== si:ch211-137a8.4, Enolase-phosphatase E1, Danio rerio [X1WH50] ==

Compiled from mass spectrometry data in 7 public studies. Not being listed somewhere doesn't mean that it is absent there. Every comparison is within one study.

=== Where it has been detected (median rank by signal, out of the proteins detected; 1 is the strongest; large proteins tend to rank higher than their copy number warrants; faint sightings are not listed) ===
  eye [no. 300 of 2700 (1 study)]
  tectum and habenula [no. 240 of 720 (1 study)]
  larva [no. 790 of 3700 (2 studies, 580 to 1000)]
  embryo [no. 1300 of 4600 (2 studies, 720 to 1800)]
  larval trunk [no. 2300 of 5700 (1 study)]